== Inner membrane complex protein 1j, putative (PF3D7_0621400), Plasmodium falciparum ==

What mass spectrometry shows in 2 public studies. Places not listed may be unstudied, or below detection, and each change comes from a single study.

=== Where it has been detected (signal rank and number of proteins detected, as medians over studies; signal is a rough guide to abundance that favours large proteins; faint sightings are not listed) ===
- cultured cells	no. 2700 of 4100 (1 study)

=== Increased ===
- Plasmodium falciparum parasites in cultured human red blood cells, whole cell lysate; GID1 knockout vs wild type: 1.5-fold (n=5)
- Plasmodium falciparum parasites in cultured human red blood cells, whole cell lysate; GID2 knockout vs wild type: 2.3-fold (n=5)
- Plasmodium falciparum IGP2 gametocytes in cultured human red blood cells; DPL deletion vs wild type, day 9: 1.5-fold (n=4)

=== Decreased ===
- Plasmodium falciparum gametocytes in cultured human red blood cells; GD1 knockout vs wild type, day 3: 1.9-fold (n=5)

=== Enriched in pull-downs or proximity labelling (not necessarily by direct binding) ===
- streptavidin pull-downs from Plasmodium falciparum PfPhIL1-BirA-GFP blood-stage parasites vs streptavidin pull-downs from Plasmodium falciparum 3D7 blood-stage parasites; PhIL1-BirA-GFP with biotin vs wild-type 3D7 with biotin: 2.5-fold (n=2)